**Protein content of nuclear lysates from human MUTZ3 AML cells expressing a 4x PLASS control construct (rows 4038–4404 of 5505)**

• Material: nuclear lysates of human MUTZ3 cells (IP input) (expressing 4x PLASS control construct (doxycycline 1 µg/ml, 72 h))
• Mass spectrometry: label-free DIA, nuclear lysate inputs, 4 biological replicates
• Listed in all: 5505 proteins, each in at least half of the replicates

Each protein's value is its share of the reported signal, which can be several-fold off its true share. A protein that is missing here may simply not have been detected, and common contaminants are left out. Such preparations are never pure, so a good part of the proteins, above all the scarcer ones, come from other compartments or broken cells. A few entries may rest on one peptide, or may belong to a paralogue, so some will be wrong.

| gene name | amount (ppm) | found in |
| --- | --- | --- |
| NOD1 | 9 | 3/4 |
| SNAPIN | 9 | 4/4 |
| PEX16 | 9 | 4/4 |
| CARMIL1 | 9 | 4/4 |
| C2orf88 | 9 | 4/4 |
| TMEM35B | 8.9 | 4/4 |
| TMEM33 | 8.9 | 4/4 |
| ACSS1 | 8.9 | 4/4 |
| BROX | 8.9 | 4/4 |
| CWC25 | 8.9 | 4/4 |
| HAUS2 | 8.9 | 4/4 |
| MTAP | 8.9 | 4/4 |
| JRKL | 8.9 | 4/4 |
| SCAI | 8.9 | 4/4 |
| HCFC2 | 8.9 | 4/4 |
| SIGMAR1 | 8.8 | 4/4 |
| MAN1A1 | 8.8 | 4/4 |
| TGIF2 | 8.8 | 4/4 |
| SH3GLB1 | 8.8 | 4/4 |
| COMMD4 | 8.8 | 4/4 |
| SIK3 | 8.8 | 4/4 |
| ZNF444 | 8.8 | 4/4 |
| ATXN7L2 | 8.7 | 4/4 |
| PAGR1 | 8.7 | 4/4 |
| NFU1 | 8.7 | 4/4 |
| SLC7A5 | 8.7 | 3/4 |
| MIX23 | 8.7 | 3/4 |
| SENP5 | 8.6 | 4/4 |
| PDPR | 8.6 | 4/4 |
| INPP5A | 8.6 | 4/4 |
| SHKBP1 | 8.6 | 4/4 |
| RUFY1 | 8.6 | 4/4 |
| GLRX5 | 8.6 | 3/4 |
| TXN2 | 8.6 | 3/4 |
| LNPEP | 8.6 | 4/4 |
| IRS2 | 8.6 | 4/4 |
| REEP4 | 8.6 | 4/4 |
| CASP8AP2 | 8.6 | 4/4 |
| ALDH5A1 | 8.5 | 4/4 |
| PROSER1 | 8.5 | 4/4 |
| AARS2 | 8.5 | 3/4 |
| ZDHHC5 | 8.5 | 4/4 |
| IRF1 | 8.5 | 4/4 |
| PEX14 | 8.5 | 4/4 |
| POLM | 8.5 | 4/4 |
| SPECC1L | 8.4 | 4/4 |
| AGO2 | 8.4 | 4/4 |
| PRKRIP1 | 8.4 | 4/4 |
| XRCC4 | 8.3 | 4/4 |
| KCTD12 | 8.3 | 4/4 |
| SOD2 | 8.3 | 4/4 |
| DDX56 | 8.3 | 4/4 |
| GAPT | 8.3 | 4/4 |
| RAB12 | 8.3 | 4/4 |
| TMED1 | 8.3 | 4/4 |
| ACADSB | 8.3 | 3/4 |
| WDR13 | 8.3 | 4/4 |
| TUBGCP4 | 8.3 | 4/4 |
| CXorf38 | 8.2 | 4/4 |
| ATG3 | 8.2 | 4/4 |
| MRPS18C | 8.2 | 3/4 |
| CDT1 | 8.2 | 4/4 |
| RWDD4 | 8.2 | 3/4 |
| CDCA7L | 8.2 | 4/4 |
| NLN | 8.2 | 4/4 |
| MTA2 | 8.2 | 4/4 |
| DMAC1 | 8.2 | 4/4 |
| UBQLN2 | 8.2 | 3/4 |
| COX8A | 8.2 | 4/4 |
| CNTN2 | 8.2 | 3/4 |
| ZNF48 | 8.1 | 4/4 |
| CYBC1 | 8.1 | 4/4 |
| TRMT61A | 8.1 | 4/4 |
| TBRG1 | 8.1 | 4/4 |
| POLRMT | 8.1 | 4/4 |
| ASCC2 | 8.1 | 4/4 |
| PHF14 | 8.1 | 4/4 |
| CTAGE1 | 8.1 | 4/4 |
| TYMS | 8.1 | 4/4 |
| C17orf75 | 8.1 | 4/4 |
| PRPSAP2 | 8.1 | 4/4 |
| MRPL33 | 8.1 | 4/4 |
| MCMBP | 8.1 | 4/4 |
| PCYOX1L | 8 | 4/4 |
| DFFA | 8 | 3/4 |
| FZR1 | 8 | 4/4 |
| PDZD8 | 8 | 4/4 |
| PRIM1 | 8 | 4/4 |
| ACSL1 | 8 | 4/4 |
| NCK2 | 8 | 4/4 |
| MCM2 | 8 | 4/4 |
| GSS | 8 | 3/4 |
| CYB5R1 | 8 | 4/4 |
| DCTN6 | 7.9 | 4/4 |
| TDRD7 | 7.9 | 4/4 |
| HARS2 | 7.9 | 4/4 |
| IFT25 | 7.9 | 4/4 |
| LYRM4 | 7.9 | 4/4 |
| RAVER2 | 7.9 | 4/4 |
| RAB9A | 7.9 | 4/4 |
| TRMT2A | 7.9 | 3/4 |
| ATP6V1F | 7.8 | 4/4 |
| DNAJB12 | 7.8 | 4/4 |
| BAZ1B | 7.8 | 4/4 |
| PRRC2A | 7.8 | 4/4 |
| ZNF639 | 7.8 | 4/4 |
| JUP | 7.8 | 4/4 |
| KMT2C | 7.8 | 4/4 |
| MAST4 | 7.8 | 4/4 |
| EPDR1 | 7.8 | 4/4 |
| BASP1 | 7.7 | 4/4 |
| STRIP1 | 7.7 | 4/4 |
| STK4 | 7.7 | 4/4 |
| USP15 | 7.7 | 4/4 |
| IL18 | 7.7 | 3/4 |
| SRSF9 | 7.7 | 4/4 |
| MAFG | 7.7 | 4/4 |
| POLE | 7.7 | 4/4 |
| AARSD1 | 7.7 | 4/4 |
| MMAB | 7.7 | 4/4 |
| NPAT | 7.7 | 4/4 |
| DONSON | 7.7 | 3/4 |
| SRGAP2 | 7.7 | 4/4 |
| RCN2 | 7.7 | 4/4 |
| NABP1 | 7.7 | 4/4 |
| PAFAH1B3 | 7.7 | 4/4 |
| PTPRE | 7.6 | 3/4 |
| CKAP2 | 7.6 | 4/4 |
| ADI1 | 7.6 | 3/4 |
| LARP4B | 7.6 | 4/4 |
| MBP | 7.6 | 4/4 |
| DNAJC21 | 7.6 | 4/4 |
| SEL1L | 7.6 | 4/4 |
| MCRIP1 | 7.6 | 3/4 |
| ZSCAN21 | 7.6 | 4/4 |
| CENPU | 7.6 | 4/4 |
| PIGBOS1 | 7.6 | 4/4 |
| PYGB | 7.6 | 4/4 |
| NEDD4 | 7.5 | 4/4 |
| MAFK | 7.5 | 4/4 |
| FAM3C | 7.5 | 4/4 |
| VPS52 | 7.5 | 4/4 |
| TIAL1 | 7.5 | 4/4 |
| CD63 | 7.5 | 4/4 |
| PRMT5 | 7.5 | 4/4 |
| SCAMP1 | 7.5 | 4/4 |
| ERGIC3 | 7.5 | 4/4 |
| CENPS | 7.5 | 4/4 |
| ITGA2B | 7.5 | 4/4 |
| DHRS4 | 7.5 | 4/4 |
| RASSF5 | 7.5 | 4/4 |
| C1D | 7.5 | 4/4 |
| ZCCHC7 | 7.4 | 4/4 |
| MED7 | 7.4 | 4/4 |
| DDX19B | 7.4 | 4/4 |
| MTMR9 | 7.4 | 4/4 |
| PPP4R2 | 7.4 | 4/4 |
| YKT6 | 7.4 | 4/4 |
| FAM20B | 7.4 | 4/4 |
| KHNYN | 7.4 | 4/4 |
| PURA | 7.4 | 4/4 |
| METTL15 | 7.4 | 4/4 |
| ANKRD33B | 7.4 | 3/4 |
| HLA-C | 7.4 | 4/4 |
| PPP2R5C | 7.4 | 4/4 |
| OTUD6B | 7.3 | 4/4 |
| METTL17 | 7.3 | 4/4 |
| B3GAT3 | 7.3 | 3/4 |
| ETS1 | 7.3 | 4/4 |
| CEP128 | 7.3 | 2/4 |
| NAPRT | 7.3 | 3/4 |
| TRIM21 | 7.3 | 4/4 |
| LYZ | 7.3 | 4/4 |
| CCDC9 | 7.3 | 4/4 |
| ZNF511 | 7.3 | 4/4 |
| ZBTB10 | 7.3 | 4/4 |
| TRIP12 | 7.3 | 4/4 |
| VPS4A | 7.3 | 3/4 |
| PSMB7 | 7.3 | 4/4 |
| DCPS | 7.3 | 3/4 |
| COMMD2 | 7.3 | 4/4 |
| RRM2 | 7.3 | 3/4 |
| MPC1 | 7.3 | 4/4 |
| HOXA9 | 7.3 | 4/4 |
| EMC8 | 7.3 | 4/4 |
| MZT2B | 7.3 | 4/4 |
| IFIH1 | 7.2 | 4/4 |
| CDPF1 | 7.2 | 4/4 |
| PRKACA | 7.2 | 4/4 |
| FTO | 7.2 | 4/4 |
| LIAS | 7.2 | 4/4 |
| NME7 | 7.2 | 3/4 |
| COX18 | 7.2 | 4/4 |
| DPF3 | 7.2 | 4/4 |
| ALDH1A1 | 7.2 | 4/4 |
| SLC35E1 | 7.2 | 4/4 |
| RBM4B | 7.2 | 4/4 |
| FBXO28 | 7.2 | 4/4 |
| JMJD6 | 7.2 | 4/4 |
| RAB11FIP1 | 7.1 | 4/4 |
| SNRNP48 | 7.1 | 4/4 |
| POR | 7.1 | 4/4 |
| DYNLL2 | 7.1 | 3/4 |
| UNC45A | 7.1 | 4/4 |
| AVIL | 7.1 | 4/4 |
| LETMD1 | 7.1 | 4/4 |
| KCTD15 | 7.1 | 4/4 |
| SZRD1 | 7.1 | 4/4 |
| TRAF3IP3 | 7.1 | 4/4 |
| KIF20A | 7.1 | 4/4 |
| POLG | 7 | 4/4 |
| NPTN | 7 | 4/4 |
| PKN2 | 7 | 4/4 |
| VPS8 | 7 | 4/4 |
| GK | 7 | 3/4 |
| ZBTB24 | 7 | 4/4 |
| SHPRH | 7 | 4/4 |
| SKA2 | 6.9 | 4/4 |
| UCHL3 | 6.9 | 3/4 |
| RBIS | 6.9 | 4/4 |
| CMYA5 | 6.9 | 4/4 |
| BST1 | 6.9 | 4/4 |
| BCL2L1 | 6.9 | 4/4 |
| HAUS8 | 6.9 | 4/4 |
| NUDT1 | 6.9 | 3/4 |
| GON4L | 6.9 | 4/4 |
| BORCS5 | 6.9 | 3/4 |
| CLN6 | 6.9 | 4/4 |
| HACD2 | 6.9 | 4/4 |
| NIT2 | 6.9 | 4/4 |
| PPP2R5E | 6.8 | 4/4 |
| MPO | 6.8 | 4/4 |
| ZC3H10 | 6.8 | 4/4 |
| CCDC6 | 6.8 | 4/4 |
| ZNF106 | 6.8 | 4/4 |
| GGCT | 6.8 | 3/4 |
| NGLY1 | 6.8 | 4/4 |
| WBP2 | 6.8 | 4/4 |
| CPPED1 | 6.8 | 4/4 |
| LSG1 | 6.8 | 4/4 |
| ZNHIT1 | 6.7 | 4/4 |
| TMEM69 | 6.7 | 4/4 |
| ZZ0002 | 6.7 | 3/4 |
| GART | 6.7 | 4/4 |
| SLF2 | 6.7 | 4/4 |
| WDR87 | 6.7 | 4/4 |
| PFAS | 6.7 | 4/4 |
| BCL7A | 6.7 | 4/4 |
| NUFIP2 | 6.7 | 4/4 |
| CHCHD4 | 6.7 | 4/4 |
| LYPLAL1 | 6.7 | 3/4 |
| SCAMP2 | 6.7 | 4/4 |
| TUBA4A | 6.6 | 3/4 |
| ATXN7L1 | 6.6 | 4/4 |
| TRAPPC6B | 6.6 | 4/4 |
| SLC25A46 | 6.6 | 4/4 |
| PKNOX1 | 6.6 | 4/4 |
| hCG_1984214 | 6.6 | 4/4 |
| NFE2 | 6.6 | 3/4 |
| MCRIP2 | 6.6 | 4/4 |
| CHTF8 | 6.6 | 4/4 |
| URM1 | 6.5 | 4/4 |
| OSGEP | 6.5 | 3/4 |
| SLC25A15 | 6.5 | 3/4 |
| PFDN1 | 6.5 | 3/4 |
| RETSAT | 6.5 | 4/4 |
| DCTD | 6.5 | 4/4 |
| GRAMD4 | 6.5 | 4/4 |
| DPH1 | 6.5 | 4/4 |
| DNAJC5 | 6.5 | 4/4 |
| GTF2A1 | 6.5 | 4/4 |
| TBC1D5 | 6.4 | 4/4 |
| MYDGF | 6.4 | 2/4 |
| CC2D2A | 6.4 | 3/4 |
| ITGAE | 6.4 | 4/4 |
| JUNB | 6.4 | 4/4 |
| TOR1B | 6.4 | 4/4 |
| RIOK2 | 6.4 | 4/4 |
| RRN3 | 6.4 | 4/4 |
| SMAD3 | 6.4 | 3/4 |
| PSME3IP1 | 6.3 | 3/4 |
| MRPL52 | 6.3 | 4/4 |
| YIPF4 | 6.3 | 3/4 |
| MRPL51 | 6.3 | 4/4 |
| CAPN2 | 6.3 | 2/4 |
| STRC | 6.3 | 2/4 |
| ELK3 | 6.3 | 4/4 |
| HK3 | 6.3 | 4/4 |
| CEP76 | 6.3 | 4/4 |
| ATP6V0D1 | 6.2 | 4/4 |
| ERF | 6.2 | 4/4 |
| UBASH3B | 6.2 | 4/4 |
| PTDSS1 | 6.2 | 4/4 |
| MTMR1 | 6.2 | 4/4 |
| CIAO1 | 6.2 | 4/4 |
| UBE2T | 6.2 | 3/4 |
| PHAX | 6.2 | 4/4 |
| ICAM1 | 6.2 | 4/4 |
| KTI12 | 6.2 | 4/4 |
| KNSTRN | 6.2 | 3/4 |
| NAE1 | 6.2 | 4/4 |
| TIGD2 | 6.1 | 3/4 |
| ATP6V1G1 | 6.1 | 3/4 |
| ILVBL | 6.1 | 4/4 |
| ARL14EP | 6.1 | 4/4 |
| CHCHD6 | 6.1 | 4/4 |
| MBNL3 | 6.1 | 4/4 |
| TAF1C | 6.1 | 4/4 |
| MYCBP | 6.1 | 3/4 |
| CLK1 | 6.1 | 4/4 |
| SKP2 | 6.1 | 4/4 |
| NSUN6 | 6.1 | 4/4 |
| TNRC18 | 6.1 | 4/4 |
| ERO1A | 6.1 | 4/4 |
| UBA5 | 6.1 | 3/4 |
| ARHGAP19 | 6.1 | 4/4 |
| KLHL36 | 6 | 4/4 |
| H3BN98 | 6 | 4/4 |
| USE1 | 6 | 3/4 |
| UTY | 6 | 4/4 |
| TIMP1 | 6 | 4/4 |
| LARS2 | 6 | 4/4 |
| NDUFA1 | 6 | 4/4 |
| DPP3 | 6 | 3/4 |
| VPS13A | 6 | 4/4 |
| ABHD16A | 6 | 4/4 |
| COA1 | 5.9 | 4/4 |
| EIPR1 | 5.9 | 4/4 |
| VPS26C | 5.9 | 4/4 |
| PLEKHO1 | 5.9 | 4/4 |
| DMAC2 | 5.9 | 4/4 |
| MTIF3 | 5.9 | 4/4 |
| FBXL20 | 5.9 | 4/4 |
| ZDHHC3 | 5.9 | 4/4 |
| SLC25A29 | 5.9 | 4/4 |
| TAX1BP3 | 5.8 | 4/4 |
| SPTBN2 | 5.8 | 2/4 |
| HIP1R | 5.8 | 3/4 |
| BLMH | 5.8 | 4/4 |
| DERL1 | 5.8 | 4/4 |
| BET1 | 5.8 | 4/4 |
| SS18L2 | 5.8 | 3/4 |
| VWA5A | 5.8 | 4/4 |
| PROSER2 | 5.8 | 4/4 |
| METTL16 | 5.8 | 3/4 |
| WEE1 | 5.8 | 4/4 |
| ZBTB43 | 5.8 | 4/4 |
| EIF4E2 | 5.7 | 4/4 |
| DGLUCY | 5.7 | 4/4 |
| PKN3 | 5.7 | 4/4 |
| RPIA | 5.7 | 4/4 |
| CEP250 | 5.7 | 2/4 |
| WDR77 | 5.7 | 4/4 |
| AHDC1 | 5.7 | 4/4 |
| MMUT | 5.7 | 4/4 |
| ATP6AP2 | 5.7 | 4/4 |
| YIPF3 | 5.7 | 4/4 |
| PRKD2 | 5.7 | 4/4 |
| NUDCD1 | 5.7 | 4/4 |
| AFF3 | 5.7 | 4/4 |
| CLUH | 5.7 | 4/4 |
| BCAT1 | 5.7 | 4/4 |
| NAMPT | 5.7 | 3/4 |
| GNPAT | 5.7 | 4/4 |
| ARL1 | 5.7 | 4/4 |
| ATPAF2 | 5.6 | 4/4 |
| RUSF1 | 5.6 | 4/4 |